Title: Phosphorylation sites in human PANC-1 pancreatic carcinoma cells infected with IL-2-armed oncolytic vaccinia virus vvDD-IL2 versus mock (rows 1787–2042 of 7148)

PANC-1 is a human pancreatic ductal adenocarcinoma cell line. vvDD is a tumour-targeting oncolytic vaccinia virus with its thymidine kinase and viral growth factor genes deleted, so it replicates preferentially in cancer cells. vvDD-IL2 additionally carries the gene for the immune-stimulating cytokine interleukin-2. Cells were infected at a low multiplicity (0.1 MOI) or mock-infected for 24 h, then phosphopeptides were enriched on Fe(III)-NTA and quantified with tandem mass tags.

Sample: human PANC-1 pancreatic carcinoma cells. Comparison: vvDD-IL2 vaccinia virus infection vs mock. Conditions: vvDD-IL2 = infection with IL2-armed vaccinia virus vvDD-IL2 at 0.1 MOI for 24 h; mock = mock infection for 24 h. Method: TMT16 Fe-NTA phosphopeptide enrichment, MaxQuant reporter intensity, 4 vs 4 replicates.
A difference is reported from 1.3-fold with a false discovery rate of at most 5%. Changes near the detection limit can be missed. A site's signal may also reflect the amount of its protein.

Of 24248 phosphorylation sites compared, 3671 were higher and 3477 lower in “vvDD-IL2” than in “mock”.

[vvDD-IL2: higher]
E3 SUMO-protein ligase RanBP2 (RANBP2 S1955) [P49792]: 2.3x, 4/4 agree; RNA binding motif protein, X-linked-like-1 (RBMXL1 S316) [Q96E39]: 2.3x, 4/4 agree; Protein HIRA (HIRA S658) [P54198]: 2.3x, 4/4 agree; Cdc42-interacting protein 4 (TRIP10 S354) [Q15642]: 2.3x, 4/4 agree; Eukaryotic translation initiation factor 5B (EIF5B S93) [O60841]: 2.3x, 4/4 agree; A-kinase anchor protein 1, mitochondrial (AKAP1 S151) [Q92667]: 2.3x, 4/4 agree; Protein OPG137 (OPG137 S119) [Q80HV8] from Vaccinia virus: 2.3x, 4/4 agree; Mitogen-activated protein kinase 14 (MAPK14 S2) [Q16539]: 2.3x, 4/4 agree; Telomere-associated protein RIF1 (RIF1 S1431) [Q5UIP0]: 2.3x, 4/4 agree; Craniofacial development protein 1 (CFDP1 S143) [Q9UEE9]: 2.3x, 4/4 agree.
Protein transport protein Sec61 subunit beta (SEC61B S49) [P60468]: 2.3x, 4/4 agree; 39kDa core protein OPG130 (OPG130 T79) [P29191] from Vaccinia virus: 2.2x, 4/4 agree; RNA-binding protein 14 (RBM14 S256) [Q96PK6]: 2.2x, 4/4 agree; Anoctamin-6 (ANO6 S909) [Q4KMQ2]: 2.2x, 4/4 agree; Sequestosome-1 (SQSTM1 S233) [Q13501]: 2.2x, 4/4 agree; Late transcription elongation factor OPG110 (OPG110 S109) [P07242] from Vaccinia virus: 2.2x, 4/4 agree; DNA topoisomerase 2-beta (TOP2B S1452) [Q02880]: 2.2x, 4/4 agree; Protein LYRIC (MTDH S267) [Q86UE4]: 2.2x, 4/4 agree; Septin-10 (SEPT10 S4) [E7EW69]: 2.2x, 4/4 agree; Striatin-4 (STRN4 S230) [Q9NRL3]: 2.2x, 4/4 agree.
cAMP-responsive element modulator (CREM S129) [Q03060]: 2.2x, 4/4 agree; Heat shock 70 kDa protein 4 (HSPA4 S556) [P34932]: 2.2x, 4/4 agree; Aspartyl/asparaginyl beta-hydroxylase (ASPH S18) [Q12797]: 2.2x, 4/4 agree; MAX gene-associated protein (MGA S2127) [Q8IWI9]: 2.2x, 4/4 agree; AT-rich interactive domain-containing protein 2 (ARID2 S1279) [Q68CP9]: 2.2x, 4/4 agree; Nuclear factor 1 A-type (NFIA T272) [Q12857]: 2.2x, 4/4 agree; Oxysterol-binding protein-related protein 3 (OSBPL3 S26) [Q9H4L5]: 2.2x, 4/4 agree; Protein TASOR (TASOR S694) [Q9UK61]: 2.2x, 4/4 agree; Epidermal growth factor receptor substrate 15 (EPS15 S323) [P42566]: 2.2x, 4/4 agree; Prelamin-A/C (LMNA S423) [P02545]: 2.2x, 4/4 agree.
TATA element modulatory factor (TMF1 S436) [P82094]: 2.2x, 4/4 agree; WD repeat and HMG-box DNA-binding protein 1 (WDHD1 S374) [O75717]: 2.2x, 4/4 agree; Signal transducer and activator of transcription 3 (STAT3 S691) [P40763]: 2.2x, 4/4 agree; Microtubule-associated protein 1B (MAP1B S1922) [P46821]: 2.2x, 4/4 agree; Protein PRRC2C (PRRC2C S2061) [Q9Y520]: 2.2x, 4/4 agree; Ribosome-binding protein 1 (RRBP1 S165) [Q9P2E9]: 2.2x, 4/4 agree; Nuclear factor 1 C-type (NFIC S277) [P08651]: 2.2x, 4/4 agree; Caprin-1 (CAPRIN1 T306) [Q14444]: 2.2x, 4/4 agree; LIM domain and actin-binding protein 1 (LIMA1 S336) [Q9UHB6]: 2.2x, 4/4 agree; Ras GTPase-activating protein-binding protein 1 (G3BP1 S250) [Q13283]: 2.2x, 4/4 agree.
Protein PRRC2B (PRRC2B S1731) [Q5JSZ5]: 2.2x, 4/4 agree; Homeobox protein cut-like 1 (CUX1 S1465) [P39880-3]: 2.2x, 4/4 agree; Ribosome-binding protein 1 (RRBP1 S1277) [Q9P2E9]: 2.2x, 4/4 agree; Lysine-specific demethylase PHF2 (PHF2 S899) [O75151]: 2.2x, 4/4 agree; Vimentin (VIM S49) [P08670]: 2.2x, 4/4 agree; Melanoma inhibitory activity protein 2 (MIA2 S1156) [Q96PC5]: 2.2x, 4/4 agree; Epidermal growth factor receptor substrate 15-like 1 (EPS15L1 S374) [Q9UBC2]: 2.2x, 4/4 agree; Entry-fusion complex protein OPG094 (OPG099 S121) [P68623] from Vaccinia virus: 2.2x, 4/4 agree; Calpastatin (CAST S655) [P20810]: 2.2x, 4/4 agree; 25 kDa core protein OPG138 (OPG138 S104) [Q80HV7] from Vaccinia virus: 2.2x, 4/4 agree.
Small ribosomal subunit protein uS5 (RPS2 T285) [P15880]: 2.2x, 4/4 agree; Nuclear pore complex protein Nup214 (NUP214 S927) [P35658]: 2.2x, 4/4 agree; Nucleolin (NCL T480) [P19338]: 2.2x, 4/4 agree; Nuclear pore complex protein Nup214 (NUP214 S968) [P35658]: 2.2x, 4/4 agree; Small ribosomal subunit protein eS10 (RPS10 T126) [P46783]: 2.2x, 4/4 agree; Phostensin (PPP1R18 S368) [Q6NYC8]: 2.2x, 4/4 agree; Cyclic AMP-dependent transcription factor ATF-2 (ATF2 T69) [P15336]: 2.2x, 4/4 agree; Eukaryotic translation initiation factor 4E transporter (EIF4ENIF1 S417) [Q9NRA8]: 2.2x, 4/4 agree; Ataxin-1-like (ATXN1L S615) [P0C7T5]: 2.2x, 4/4 agree; DNA topoisomerase 2-beta (TOP2B S1400) [Q02880]: 2.2x, 4/4 agree.
Sodium/hydrogen exchanger (SLC9A7 S693) [Q96T83]: 2.2x, 4/4 agree; Protein FAM98A (FAM98A S283) [Q8NCA5]: 2.2x, 4/4 agree; Heterogeneous nuclear ribonucleoprotein Q (SYNCRIP S601) [O60506]: 2.2x, 4/4 agree; 25 kDa core protein OPG138 (OPG138 T60) [Q80HV7] from Vaccinia virus: 2.2x, 4/4 agree; Zinc finger MYM-type protein 4 (ZMYM4 S1068) [Q5VZL5]: 2.2x, 4/4 agree; Peptidyl-prolyl cis-trans isomerase G (PPIG S587) [Q13427]: 2.2x, 4/4 agree; DNA-directed RNA polymerase 19 kDa subunit (OPG131 S47) [P68611] from Vaccinia virus: 2.2x, 4/4 agree; Zinc finger CCCH domain-containing protein 14 (ZC3H14 S132) [Q6PJT7]: 2.2x, 4/4 agree; Signal-induced proliferation-associated protein 1 (SIPA1 S74) [Q96FS4]: 2.2x, 4/4 agree; Tripartite motif-containing protein 5 (TRIM5 S3) [Q9C035]: 2.2x, 4/4 agree.
Phosphoinositide 3-kinase regulatory subunit 4 (PIK3R4 S853) [Q99570]: 2.2x, 4/4 agree; Epidermal growth factor receptor substrate 15 (EPS15 S684) [P42566]: 2.2x, 4/4 agree; Mediator of RNA polymerase II transcription subunit 24 (MED24 S862) [O75448]: 2.2x, 4/4 agree; Matrin-3 (MATR3 S275) [P43243]: 2.2x, 4/4 agree; Protein O-GlcNAcase (OGA S915) [O60502]: 2.2x, 4/4 agree; Heterogeneous nuclear ribonucleoprotein M (HNRNPM T475) [P52272]: 2.2x, 4/4 agree; Spectrin beta chain, non-erythrocytic 1 (SPTBN1 S2358) [Q01082]: 2.2x, 4/4 agree; Splicing factor, proline- and glutamine-rich (SFPQ S268) [P23246]: 2.2x, 4/4 agree; Double-strand break repair protein MRE11 (MRE11 S667) [P49959]: 2.2x, 4/4 agree; ATP-binding cassette sub-family F member 1 (ABCF1 S244) [Q8NE71]: 2.2x, 4/4 agree.
Syntaxin-7 (STX7 S131) [O15400]: 2.2x, 4/4 agree; Multiple myeloma tumor-associated protein 2 (MMTAG2 S246) [Q9BU76]: 2.2x, 4/4 agree; Vimentin (VIM S316) [P08670]: 2.2x, 4/4 agree; Inverted formin-2 (INF2 S1004) [Q27J81]: 2.2x, 4/4 agree; CUE domain-containing protein 1 (CUEDC1 S10) [Q9NWM3]: 2.2x, 4/4 agree; ATP-dependent RNA helicase DHX29 (DHX29 S251) [Q7Z478]: 2.2x, 4/4 agree; Structural maintenance of chromosomes protein 1A (SMC1A T366) [Q14683]: 2.2x, 4/4 agree; Nipped-B-like protein (NIPBL S1077) [Q6KC79]: 2.2x, 4/4 agree; Hsp90 co-chaperone Cdc37 (CDC37 S140) [Q16543]: 2.2x, 4/4 agree; Unconventional myosin-Ic (MYO1C S1062) [O00159]: 2.2x, 4/4 agree.
Treacle protein (TCOF1 S328) [Q13428]: 2.2x, 4/4 agree; Trinucleotide repeat-containing gene 6A protein (TNRC6A S795) [Q8NDV7]: 2.2x, 4/4 agree; Partitioning defective 6 homolog beta (PARD6B T108) [Q9BYG5]: 2.2x, 4/4 agree; Protein OPG164 (OPG164 S62) [P68619] from Vaccinia virus: 2.2x, 4/4 agree; Nibrin (NBN S486) [O60934]: 2.2x, 4/4 agree; Rho GTPase-activating protein 1 (ARHGAP1 S35) [Q07960]: 2.2x, 4/4 agree; Protein SET (SET S161) [Q01105]: 2.2x, 4/4 agree; Interleukin enhancer-binding factor 3 (ILF3 S832) [Q12906]: 2.2x, 4/4 agree; AF4/FMR2 family member 4 (AFF4 S310) [Q9UHB7]: 2.2x, 4/4 agree; FMR1-interacting protein NUFIP2 (NUFIP2 S379) [Q7Z417]: 2.2x, 4/4 agree.
ATP-dependent RNA helicase DDX3X (DDX3X S57) [O00571]: 2.2x, 4/4 agree; Virion membrane protein OPG135 (OPG135 S103) [Q85320] from Vaccinia virus: 2.2x, 4/4 agree; Translocation protein SEC63 homolog (SEC63 S619) [Q9UGP8]: 2.2x, 4/4 agree; Assembly protein G7 (VACWR085 S290) [P68716] from Vaccinia virus: 2.2x, 4/4 agree; 5'-nucleotidase domain-containing protein 1 (NT5DC1 S454) [Q5TFE4]: 2.2x, 4/4 agree; C-Jun-amino-terminal kinase-interacting protein 4 (SPAG9 S238) [O60271]: 2.2x, 4/4 agree; Zinc finger CCCH domain-containing protein 13 (ZC3H13 S1406 and/or S1409) [Q5T200]: 2.2x, 4/4 agree; Septin-9 (SEPTIN9 S238) [Q9UHD8]: 2.2x, 4/4 agree; Protocadherin Fat 1 (FAT1 S4353) [Q14517]: 2.2x, 4/4 agree; Vimentin (VIM S419) [P08670]: 2.2x, 4/4 agree.
E3 ubiquitin-protein ligase HUWE1 (HUWE1 S2266) [Q7Z6Z7]: 2.2x, 4/4 agree; Signal-induced proliferation-associated protein 1 (SIPA1 S79) [Q96FS4]: 2.1x, 4/4 agree; Microtubule-associated protein 1B (MAP1B S336) [P46821]: 2.1x, 4/4 agree; Band 4.1-like protein 2 (EPB41L2 S518) [O43491]: 2.1x, 4/4 agree; Serine/arginine repetitive matrix protein 2 (SRRM2 S1152) [Q9UQ35]: 2.1x, 4/4 agree; Band 4.1-like protein 2 (EPB41L2 T510) [O43491]: 2.1x, 4/4 agree; Transmembrane protein 131 (TMEM131 S1363) [Q92545]: 2.1x, 4/4 agree; High mobility group protein B1 (HMGB1 S35) [P09429]: 2.1x, 4/4 agree; Heterogeneous nuclear ribonucleoprotein Q (SYNCRIP S575) [O60506]: 2.1x, 4/4 agree; Dual specificity protein kinase CLK1 (CLK1 S37) [P49759]: 2.1x, 4/4 agree.
Small ribosomal subunit protein uS3 (RPS3 T242) [P23396]: 2.1x, 4/4 agree; Protein OPG176 (OPG176 S214) [P26672] from Vaccinia virus: 2.1x, 4/4 agree; Poliovirus receptor (PVR S407) [P15151]: 2.1x, 4/4 agree; Merlin (NF2 T581) [P35240]: 2.1x, 4/4 agree; Serine/arginine repetitive matrix protein 2 (SRRM2 S566) [Q9UQ35]: 2.1x, 4/4 agree; AP-4 complex accessory subunit tepsin (ENTHD2 S177) [A0A1B0GV70]: 2.1x, 4/4 agree; Drebrin (DBN1 S594) [Q16643]: 2.1x, 4/4 agree; TBC1 domain family member 5 (TBC1D5 S791) [Q92609]: 2.1x, 4/4 agree.

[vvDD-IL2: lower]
Condensin complex subunit 2 (NCAPH S87) [Q15003]: 1.8x, 4/4 agree; Telomere-associated protein RIF1 (RIF1 S2205) [Q5UIP0]: 1.8x, 4/4 agree; TP53-binding protein 1 (TP53BP1 S1665) [Q12888]: 1.8x, 4/4 agree; Lymphokine-activated killer T-cell-originated protein kinase (PBK T24) [Q96KB5]: 1.8x, 4/4 agree; Nucleolar protein 10 (NOL10 S607) [Q9BSC4]: 1.8x, 4/4 agree; Solute carrier family 12 member 7 (SLC12A7 T968) [Q9Y666]: 1.8x, 4/4 agree; Nucleolin (NCL T92) [P19338]: 1.8x, 4/4 agree; Microtubule-associated protein (MAP4 S636) [P27816]: 1.8x, 4/4 agree; Large ribosomal subunit protein eL15 (RPL15 S34) [P61313]: 1.8x, 4/4 agree; Transcription factor E2F7 (E2F7 S856) [Q96AV8]: 1.8x, 4/4 agree; Gamma-adducin (ADD3 S478) [Q9UEY8]: 1.8x, 4/4 agree; Histone-lysine N-methyltransferase NSD2 (NSD2 S437) [O96028]: 1.8x, 4/4 agree; E3 ubiquitin-protein ligase RAD18 (RAD18 S103) [Q9NS91]: 1.8x, 4/4 agree; Cell division cycle-associated protein 2 (CDCA2 S936) [Q69YH5]: 1.8x, 4/4 agree; Proliferation marker protein Ki-67 (MKI67 T2333) [P46013]: 1.8x, 4/4 agree; Mitogen-activated protein kinase kinase kinase 20 (MAP3K20 S691) [Q9NYL2]: 1.8x, 4/4 agree; Proliferation marker protein Ki-67 (MKI67 S235) [P46013]: 1.8x, 4/4 agree; Protein FAM208B (FAM208B S555) [A0A2R8YH03]: 1.8x, 4/4 agree; Band 4.1-like protein 5 (EPB41L5 S582) [Q9HCM4]: 1.8x, 4/4 agree; DCN1-like protein 4 (DCUN1D4 S71) [Q92564]: 1.8x, 4/4 agree; Caveolae-associated protein 1 (CAVIN1 T302) [Q6NZI2]: 1.8x, 4/4 agree; Activity-dependent neuroprotector homeobox protein (ADNP S98) [Q9H2P0]: 1.8x, 4/4 agree; 182 kDa tankyrase-1-binding protein (TNKS1BP1 S1652) [Q9C0C2]: 1.8x, 4/4 agree.
Microtubule-associated serine/threonine-protein kinase 2 (MAST2 S1407) [Q6P0Q8]: 1.8x, 4/4 agree; T-box transcription factor TBX2 (TBX2 S653) [Q13207]: 1.8x, 4/4 agree; Securin (PTTG1 S165) [O95997]: 1.8x, 4/4 agree; Ankyrin repeat domain-containing protein 17 (ANKRD17 S1940) [O75179]: 1.8x, 4/4 agree; Proliferation marker protein Ki-67 (MKI67 T1503) [P46013]: 1.8x, 4/4 agree; Protein MCM10 homolog (MCM10 S548) [Q7L590]: 1.8x, 4/4 agree; Plectin (PLEC T893) [Q15149]: 1.8x, 4/4 agree; Survival motor neuron protein (SMN1 T25) [Q16637]: 1.8x, 4/4 agree; Zinc finger protein 609 (ZNF609 S758) [O15014]: 1.8x, 4/4 agree; GTPase-activating Rap/Ran-GAP domain-like protein 3 (GARNL3 S432) [Q5VVW2]: 1.8x, 4/4 agree; Protein PRRC2C (PRRC2C T2684) [Q9Y520]: 1.8x, 4/4 agree; Eukaryotic translation initiation factor 3 subunit L (EIF3L S21) [Q9Y262]: 1.8x, 4/4 agree; Nucleophosmin (NPM1 T237) [P06748]: 1.8x, 4/4 agree; Protein ELYS (AHCTF1 S1250) [Q8WYP5]: 1.8x, 4/4 agree; Zinc transporter ZIP10 (SLC39A10 S539) [Q9ULF5]: 1.8x, 4/4 agree; Nuclear receptor coactivator 3 (NCOA3 S1330) [Q9Y6Q9]: 1.8x, 4/4 agree; Nuclear mitotic apparatus protein 1 (NUMA1 T1776) [Q14980]: 1.8x, 4/4 agree; Protocadherin gamma-C3 (PCDHGC3 S732) [Q9UN70]: 1.7x, 4/4 agree; Glycogen [starch] synthase, muscle (GYS1 S702) [P13807]: 1.7x, 4/4 agree; Junction plakoglobin (JUP S665) [P14923]: 1.7x, 4/4 agree; Pescadillo homolog (PES1 S578) [O00541]: 1.7x, 4/4 agree; CAP-Gly domain-containing linker protein 2 (CLIP2 S204) [Q9UDT6]: 1.7x, 4/4 agree; Arginine-glutamic acid dipeptide repeats protein (RERE S681) [Q9P2R6]: 1.7x, 4/4 agree.
Echinoderm microtubule-associated protein-like 3 (EML3 S161) [Q32P44]: 1.7x, 4/4 agree; Keratin, type II cytoskeletal 8 (KRT8 S410) [P05787]: 1.7x, 4/4 agree; Serine/threonine-protein kinase greatwall (MASTL T519) [Q96GX5]: 1.7x, 4/4 agree; Structure-specific endonuclease subunit SLX4 (SLX4 S1044) [Q8IY92]: 1.7x, 4/4 agree; Origin recognition complex subunit 3 (ORC3 S23) [Q9UBD5]: 1.7x, 4/4 agree; Microtubule cross-linking factor 2 (MTCL2 S1637) [O94964]: 1.7x, 4/4 agree; Myb-related protein A (MYBL1 T541) [P10243]: 1.7x, 4/4 agree; Fermitin family homolog 2 (FERMT2 S666) [Q96AC1]: 1.7x, 4/4 agree; Rho GTPase-activating protein 11A (ARHGAP11A S868) [Q6P4F7]: 1.7x, 4/4 agree; Heterogeneous nuclear ribonucleoprotein U (HNRNPU S192) [Q00839]: 1.7x, 4/4 agree; Kinetochore-associated protein DSN1 homolog (DSN1 S331) [Q9H410]: 1.7x, 4/4 agree; DNA repair protein REV1 (REV1 S301) [Q9UBZ9]: 1.7x, 4/4 agree; DNA-directed RNA polymerase I subunit RPA34 (POLR1G S172) [O15446]: 1.7x, 4/4 agree; HMG box transcription factor BBX (BBX T468) [Q8WY36]: 1.7x, 4/4 agree; Protein phosphatase methylesterase 1 (PPME1 S42) [Q9Y570]: 1.7x, 4/4 agree; Protein FAM65C (FAM65C T836) [A0A499FJE4]: 1.7x, 4/4 agree; Zinc finger protein 217 (ZNF217 S570) [O75362]: 1.7x, 4/4 agree; Band 4.1-like protein 5 (EPB41L5 S624) [Q9HCM4]: 1.7x, 4/4 agree; AMP deaminase 2 (AMPD2 S46) [Q01433]: 1.7x, 4/4 agree; Leucine-rich repeat-containing protein 47 (LRRC47 S431) [Q8N1G4]: 1.7x, 4/4 agree; Cilia- and flagella-associated protein 97 (CFAP97 T133 and/or S138) [Q9P2B7]: 1.7x, 4/4 agree; Exocyst complex component 1 (EXOC1 S487) [Q9NV70]: 1.7x, 4/4 agree; DNA-directed RNA polymerase I subunit RPA34 (POLR1G S285) [O15446]: 1.7x, 4/4 agree.
Kinesin-like protein KIF21A (KIF21A S524) [Q7Z4S6]: 1.7x, 4/4 agree; Proliferation marker protein Ki-67 (MKI67 T1167) [P46013]: 1.7x, 4/4 agree; G-protein coupled receptor-associated protein LMBRD2 (LMBRD2 S687) [Q68DH5]: 1.7x, 4/4 agree; Small kinetochore-associated protein (KNSTRN S171) [Q9Y448]: 1.7x, 4/4 agree; Fas-binding factor 1 (FBF1 S403) [Q8TES7]: 1.7x, 4/4 agree; Ubiquitin carboxyl-terminal hydrolase 14 (USP14 T235) [P54578]: 1.7x, 4/4 agree; Zinc finger protein 148 (ZNF148 T670) [Q9UQR1]: 1.7x, 4/4 agree; Holliday junction recognition protein (HJURP S473) [Q8NCD3]: 1.7x, 4/4 agree; G patch domain-containing protein 4 (GPATCH4 T4) [Q5T3I0]: 1.7x, 4/4 agree; Rho guanine nucleotide exchange factor 40 (ARHGEF40 T371) [Q8TER5]: 1.7x, 4/4 agree; TOX high mobility group box family member 2 (TOX2 S303) [Q96NM4]: 1.7x, 4/4 agree; Rho GTPase-activating protein 35 (ARHGAP35 S1179) [Q9NRY4]: 1.7x, 4/4 agree; Pleckstrin homology domain-containing family G member 3 (PLEKHG3 S1217) [A1L390]: 1.7x, 4/4 agree; cAMP-dependent protein kinase catalytic subunit beta (PRKACB T198) [P22694]: 1.7x, 4/4 agree; E3 ubiquitin-protein ligase MYCBP2 (MYCBP2 S2985) [O75592]: 1.7x, 4/4 agree; Torsin-4A (TOR4A S81) [Q9NXH8]: 1.7x, 4/4 agree; EF-hand domain-containing protein D2 (EFHD2 S76) [Q96C19]: 1.7x, 4/4 agree; CDK5 regulatory subunit-associated protein 2 (CDK5RAP2 T1001) [Q96SN8]: 1.7x, 4/4 agree; Protein PRRC2A (PRRC2A T825) [P48634]: 1.7x, 4/4 agree; Pumilio homolog 1 (PUM1 S709) [Q14671]: 1.7x, 4/4 agree; Solute carrier family 53 member 1 (XPR1 T690) [Q9UBH6]: 1.7x, 4/4 agree; TP53-binding protein 1 (TP53BP1 S975) [Q12888]: 1.7x, 4/4 agree; Ephrin type-A receptor 2 (EPHA2 S901) [P29317]: 1.7x, 4/4 agree.
Low density lipoprotein receptor adapter protein 1 (LDLRAP1 S205) [Q5SW96]: 1.7x, 4/4 agree; Protein AHNAK2 (AHNAK2 S5714) [Q8IVF2]: 1.7x, 4/4 agree; Inactive tyrosine-protein kinase PEAK1 (PEAK1 T1165) [Q9H792]: 1.7x, 4/4 agree; Stress-induced-phosphoprotein 1 (STIP1 S481) [P31948]: 1.7x, 4/4 agree; AN1-type zinc finger protein 3 (ZFAND3 S129) [Q9H8U3]: 1.7x, 4/4 agree; Terminal uridylyltransferase 4 (TUT4 S1323) [Q5TAX3]: 1.7x, 4/4 agree; HAUS augmin-like complex subunit 6 (HAUS6 S507) [Q7Z4H7]: 1.7x, 4/4 agree; Alpha-adducin (ADD1 S586) [P35611]: 1.7x, 4/4 agree; DNA (cytosine-5)-methyltransferase 1 (DNMT1 S732) [P26358]: 1.7x, 4/4 agree; Cell division cycle protein 27 homolog (CDC27 T446) [P30260]: 1.7x, 4/4 agree; CREB-binding protein (CREBBP S121) [Q92793]: 1.7x, 4/4 agree; Cation-independent mannose-6-phosphate receptor (IGF2R S2354) [P11717]: 1.7x, 4/4 agree; Pygopus homolog 2 (PYGO2 S97) [Q9BRQ0]: 1.7x, 4/4 agree; Transmembrane protein 209 (TMEM209 S248) [Q96SK2]: 1.7x, 4/4 agree; Serine/threonine-protein kinase mTOR (MTOR T1262) [P42345]: 1.7x, 4/4 agree; Chromosome transmission fidelity protein 18 homolog (CHTF18 S73) [Q8WVB6]: 1.7x, 4/4 agree; Disks large homolog 5 (DLG5 S264) [Q8TDM6]: 1.7x, 4/4 agree; Proline-rich protein 14 (PRR14 S93) [Q9BWN1]: 1.7x, 4/4 agree; Cell division cycle-associated 7-like protein (CDCA7L S117) [Q96GN5]: 1.7x, 4/4 agree; Oxysterol-binding protein-related protein 11 (OSBPL11 T27) [Q9BXB4]: 1.7x, 4/4 agree; Protein spire homolog 1 (SPIRE1 T509) [Q08AE8]: 1.7x, 4/4 agree; KATNB1-like protein 1 (KATNBL1 S61) [Q9H079]: 1.7x, 4/4 agree; Protein scribble homolog (SCRIB S1223) [A0A0G2JPP5]: 1.7x, 4/4 agree.
Segment polarity protein dishevelled homolog DVL-2 (DVL2 S620) [O14641]: 1.7x, 4/4 agree; Liprin-beta-1 (PPFIBP1 S464) [Q86W92]: 1.7x, 4/4 agree; [F-actin]-monooxygenase MICAL3 (MICAL3 T1291) [Q7RTP6]: 1.7x, 4/4 agree; Neuroblast differentiation-associated protein AHNAK (AHNAK T158) [Q09666]: 1.7x, 4/4 agree; Signal-induced proliferation-associated protein 1 (SIPA1 S314) [Q96FS4]: 1.7x, 4/4 agree; Selenoprotein S (SELENOS S140) [Q9BQE4]: 1.7x, 4/4 agree; Paralemmin-1 (PALM T154) [O75781]: 1.7x, 4/4 agree; Deformed epidermal autoregulatory factor 1 homolog (DEAF1 T312) [O75398]: 1.7x, 4/4 agree; Nuclear receptor corepressor 1 (NCOR1 S1281) [O75376]: 1.7x, 4/4 agree; Kinesin-like protein KIF2C (KIF2C S633) [Q99661]: 1.7x, 4/4 agree; DNA helicase MCM9 (MCM9 S762) [Q9NXL9]: 1.7x, 4/4 agree; Dual specificity protein kinase TTK (TTK S821) [P33981]: 1.7x, 4/4 agree; PC4 and SFRS1-interacting protein (PSIP1 S443) [O75475]: 1.7x, 4/4 agree.